Title: Pcnp PEST proteolytic signal-containing nuclear protein, Mus musculus (entries 1 to 191 of 382)

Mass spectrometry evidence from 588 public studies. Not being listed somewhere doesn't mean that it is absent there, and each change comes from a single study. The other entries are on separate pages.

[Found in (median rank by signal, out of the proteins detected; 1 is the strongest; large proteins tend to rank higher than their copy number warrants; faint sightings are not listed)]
- pancreatic cancer organoids	#430 of 5100 (1 study)
- femur	#520 of 6200 (1 study)
- BMA3.1A7 cells	#500 of 5500 (1 study)
- CGR8 cells	#560 of 6000 (1 study)
- bone marrow-derived dendritic cells (Mus musculus with Murine coronavirus)	#390 of 2600 (1 study)
- intestinal crypts	#560 of 4100 (1 study)
- small intestine	#650 of 5200 (1 study)
- pelvis	#730 of 6100 (1 study)
- leukemia stem cells	#750 of 6100 (2 studies, 640 to 860)
- MEF cells	#720 of 5100 (1 study)
- mast cells	#840 of 6600 (1 study)
- microglia	#830 of 6300 (7 studies, 320 to 2000)
- spinal cord neural stem cells	#770 of 5400 (1 study)
- kidney glomerulus	#1000 of 8800 (1 study)
- bone marrow inflammatory monocytes	#890 of 6700 (1 study)
- cultured microglia	#920 of 7000 (1 study)
- marginal zone B cells	#780 of 4900 (1 study)
- splenic marginal zone B cells	#780 of 4900 (1 study)
- GT1-7 cells	#680 of 3700 (1 study)
- immortalized bone marrow-derived macrophages	#750 of 4400 (5 studies, 670 to 2500)
- RAW264.7 cells	#810 of 5100 (4 studies, 640 to 1500)
- RIL-175 cells	#500 of 1900 (1 study)
- spinal cord stem cell cultures	#810 of 4900 (1 study)
- skin fibroblasts	#850 of 5400 (1 study)
- pancreatic cancer cells	#990 of 7100 (1 study)
- CD8+ T cells	#960 of 6500 (14 studies, middle half 780 to 1200)
- podocytes	#1000 of 7400 (1 study)
- forearm bone	#960 of 6400 (1 study)
- bone marrow neutrophils	#710 of 3400 (1 study)
- liver sinusoidal endothelial cells	#990 of 6500 (1 study)
- tenocytes	#970 of 6200 (1 study)
- blastocyst	#820 of 4400 (3 studies, 300 to 2400)
- blood progenitor cells	#1100 of 8300 (1 study)
- sublingual gland	#780 of 3900 (1 study)
- muscle stem cells	#980 of 5900 (2 studies, 900 to 1100)
- embryonic cerebral cortex	#1000 of 6200 (2 studies, 860 to 1200)
- hematopoietic progenitor cells	#1100 of 6600 (1 study)
- Pfa1 cells	#840 of 4100 (1 study)
- large intestine	#1200 of 7300 (1 study)
- kidney abscess (Mus musculus with Staphylococcus aureus)	#620 of 2100 (1 study)
- oocytes	#820 of 3700 (3 studies, 580 to 1900)
- CD4+ T cells	#1100 of 6600 (8 studies, middle half 730 to 1200)
- thymus	#1200 of 7800 (3 studies, 1000 to 2400)
- mammary tumor cells	#740 of 2800 (2 studies, 720 to 750)
- induced regulatory T cells	#870 of 3800 (1 study)
- LM3 cells	#1100 of 5800 (1 study)
- posterior presomitic mesoderm	#1200 of 7400 (1 study)
- neural progenitor cells	#700 of 2400 (3 studies, 470 to 760)
- cancer-associated fibroblasts	#1100 of 5500 (1 study)
- RAW264.7 cells (Mus musculus with Streptococcus suis)	#770 of 2800 (1 study)
- T cells	#1000 of 5100 (4 studies, 740 to 2500)
- CT26 cells	#680 of 2100 (1 study)
- J774A.1 cells	#1100 of 5900 (1 study)
- BV-2 cells	#1200 of 6100 (4 studies, 610 to 1400)
- cortical projection neurons	#580 of 1400 (1 study)
- bone marrow-derived macrophages	#1200 of 6200 (7 studies, 1000 to 2900)
- small cell lung cancer cells	#1200 of 5700 (1 study)
- activated B cells	#1400 of 7800 (2 studies, 1300 to 1500)
- neural stem cells	#930 of 3600 (4 studies, 670 to 1300)
- lymph node T cells	#1300 of 7000 (1 study)
- abscess interface (Mus musculus with Staphylococcus aureus)	#730 of 2200 (1 study)
- anterior presomitic mesoderm	#1400 of 7500 (1 study)
- alveolar macrophages	#1000 of 4000 (1 study)
- MII oocytes	#1200 of 5200 (2 studies, 820 to 1500)
- lineage-negative bone marrow cells	#1000 of 4000 (1 study)
- natural killer cells	#1100 of 4600 (2 studies, 1000 to 1200)
- forebrain	#1400 of 7600 (1 study)
- colon crypt stem cells	#670 of 1600 (1 study)
- late 1-cell embryo	#1200 of 5200 (2 studies, 740 to 1700)
- late 2-cell embryo	#1200 of 5200 (2 studies, 700 to 1700)
- MutuDC cells	#1300 of 6400 (1 study)
- bone marrow pro/pre-B cells	#1100 of 4200 (1 study)
- lung adenocarcinoma cells	#1300 of 5500 (1 study)
- submandibular gland	#1100 of 3900 (1 study)
- pancreatic epithelial cells	#1200 of 5400 (1 study)
- intestine	#1500 of 7600 (3 studies, 550 to 2200)
- retina	#1100 of 4400 (13 studies, middle half 900 to 1400)
- preCFU-E bone marrow progenitors	#1100 of 4400 (1 study)
- cytotoxic T cells	#1400 of 6600 (5 studies, 1100 to 1500)
- cultured hippocampal neurons	#1200 of 4400 (1 study)
- peritoneal macrophages	#1400 of 6800 (1 study)
- γδT17 cells	#1400 of 6100 (1 study)
- bone marrow-derived dendritic cells	#940 of 2900 (2 studies, 450 to 1400)
- neocortex	#1200 of 5100 (1 study)
- embryonic fibroblasts	#1300 of 5300 (24 studies, middle half 970 to 1700)
- somites	#1500 of 7500 (1 study)
- AML12 cells	#1300 of 5800 (2 studies, 1100 to 1500)
- cortical GFP-negative cells	#1100 of 3900 (2 studies, 1000 to 1200)
- neuroblastoma tumor	#1600 of 8200 (2 studies, 1000 to 2200)
- muscle satellite cells	#920 of 2700 (1 study)
- mIMCD-3 cells	#1300 of 5100 (2 studies, 900 to 1600)
- bone marrow monocytes	#1100 of 4100 (1 study)
- gonadal adipose tissue	#1400 of 6400 (1 study)
- spleen B cells	#1400 of 5900 (2 studies, 1100 to 1700)
- naive CD8+ T cells	#1200 of 4700 (2 studies, 770 to 1700)
- glomeruli	#1800 of 9700 (1 study)
- kidney medullary cells	#1200 of 4200 (1 study)
- embryo	#1300 of 5400 (2 studies, 1300 to 1400)
- gonadal white adipocytes	#1600 of 7600 (1 study)
- head	#1400 of 5800 (1 study)
- Paneth cells (Mus musculus with Salmonella enterica)	#1300 of 4600 (1 study)
- naive CD4+ T cells	#1000 of 3100 (1 study)
- macrophages	#1400 of 5500 (2 studies, 480 to 2300)
- primary myoblasts	#1300 of 5000 (2 studies, 660 to 2000)
- neural retina	#1500 of 6200 (2 studies, 1200 to 1800)
- gastruloids	#1400 of 5000 (1 study)
- Neuro-2a cells	#1400 of 5200 (4 studies, 1200 to 1700)
- Th17 cells	#1300 of 4600 (2 studies)
- Paneth cells	#1300 of 4600 (1 study)
- E0771 cells	#1500 of 6000 (1 study)
- spleen T cells	#1100 of 3300 (1 study)
- colon absorptive progenitor cells	#800 of 1600 (1 study)
- renal proximal tubule cells	#900 of 2000 (1 study)
- MIN6 cells	#1800 of 8300 (1 study)
- colon secretory progenitor cells	#690 of 1100 (1 study)
- NIH-3T3 cells	#1400 of 4900 (7 studies, 720 to 1700)
- hematopoietic stem cells	#800 of 1500 (3 studies, 720 to 840)
- spleen	#1700 of 6600 (11 studies, middle half 1100 to 2100)
- synovial fluid cells	#1200 of 3100 (1 study)
- inhibitory forebrain neurons	#1300 of 3800 (1 study)
- AML cells	#1600 of 5600 (1 study)
- activated splenocytes	#1500 of 5000 (1 study)
- Pfa1 embryonic fibroblasts	#920 of 1900 (1 study)
- bone marrow	#1700 of 6200 (3 studies, 1100 to 1700)
- Ba/F3 cells	#1600 of 5300 (2 studies, 1100 to 2000)
- diaphragm	#1700 of 6100 (1 study)
- preMegE bone marrow progenitors	#1400 of 4200 (1 study)
- hepatocytes	#1600 of 5300 (4 studies, 640 to 3100)
- lung tumor	#1400 of 4400 (1 study)
- LLC cells	#1600 of 5500 (1 study)
- glomerulus	#1700 of 6200 (4 studies, 590 to 2100)
- lens	#1200 of 3100 (2 studies, 1100 to 1300)
- type II pneumocytes	#880 of 1600 (1 study)
- cerebellum	#1700 of 5700 (8 studies, middle half 1400 to 2200)
- cortical cultures	#730 of 1100 (1 study)
- calvaria	#1500 of 4600 (1 study)
- kidney cortex	#930 of 1800 (1 study)
- immortalized macrophages	#1300 of 3400 (2 studies, 390 to 2200)
- embryonic stem cells	#1600 of 5000 (25 studies, middle half 1000 to 2200)
- cortical neurons	#1800 of 6200 (4 studies, 530 to 2500)
- primary hepatocytes	#1600 of 4900 (2 studies, 1500 to 1600)
- cardiac endothelial cells	#1000 of 2100 (1 study)
- ML-1 cells	#1900 of 7000 (1 study)
- morula	#1500 of 4300 (2 studies, 840 to 2100)
- lung neutrophils	#1400 of 3800 (1 study)
- colon enterocytes	#890 of 1500 (1 study)
- tail tendon	#1100 of 2300 (1 study)
- mini-oocytes	#1800 of 6000 (1 study)
- testis	#1900 of 6600 (6 studies, 1800 to 2700)
- CLU177 cells	#1500 of 4100 (1 study)
- B cells	#2000 of 6800 (2 studies, 910 to 3000)
- intestinal organoids	#1600 of 4600 (3 studies, 1500 to 1800)
- pre-B cells	#1300 of 3000 (2 studies, 980 to 1600)
- MPC3 cells	#1200 of 2500 (1 study)
- B16-F10 cells	#2100 of 7400 (1 study)
- olfactory bulb	#1400 of 3200 (2 studies, 960 to 1800)
- Th2 cells	#2100 of 7200 (2 studies, 1300 to 2800)
- cardiac outflow tract	#1900 of 6200 (1 study)
- osteoclasts	#1400 of 3400 (1 study)
- splenic CD4+ T cells	#1000 of 1700 (1 study)
- colon	#1900 of 6100 (6 studies, 950 to 3000)
- dorsal root ganglion macrophages	#1100 of 1900 (1 study)
- bEnd.3 cells	#1800 of 5300 (2 studies, 1400 to 2200)
- hippocampal neurons	#2100 of 7300 (2 studies, 1000 to 3300)
- pancreas	#2100 of 7000 (3 studies, 1500 to 2400)
- left atrium	#1800 of 5300 (2 studies, 1600 to 2000)
- Hoxb8-FL cells	#1300 of 2600 (1 study)
- C2C12 myotubes	#1500 of 3700 (4 studies, 1100 to 3800)
- Hepa 1-6 cells	#2000 of 6100 (2 studies, 1300 to 2700)
- stomach	#2200 of 7700 (3 studies, 1500 to 2300)
- lung	#1900 of 5700 (17 studies, middle half 1700 to 2600)
- forebrain excitatory neurons	#1800 of 4700 (1 study)
- MH22a cells	#2000 of 6300 (1 study)
- blood basophils	#1600 of 3700 (1 study)
- subcutaneous white adipose tissue	#2000 of 6100 (3 studies, 1400 to 2400)
- fibroblasts	#2100 of 6400 (2 studies, 1900 to 2300)
- B16 cells	#1900 of 5600 (1 study)
- peritoneal exudate cells	#1800 of 4700 (1 study)
- cochlea	#1000 of 1500 (1 study)
- activated T cells	#1200 of 2300 (1 study)
- round spermatids	#2100 of 6100 (2 studies, 1200 to 3000)
- right atrium	#2000 of 5500 (2 studies, 1600 to 2300)
- pancreatic islets	#2000 of 5900 (5 studies, 1100 to 3100)
- spinal cord macrophages	#2400 of 8400 (1 study)
- brain endothelial cells	#1700 of 4300 (5 studies, 1300 to 2200)
- pluripotent stem cells	#2200 of 7000 (1 study)
- paw skin	#2200 of 6900 (2 studies, 2100 to 2400)
- cecum	#1800 of 4200 (1 study)
- KPK cells	#1700 of 3700 (1 study)
- frontal cortex	#1500 of 2800 (2 studies, 820 to 2100)
- brain	#2100 of 5900 (26 studies, middle half 1700 to 3100)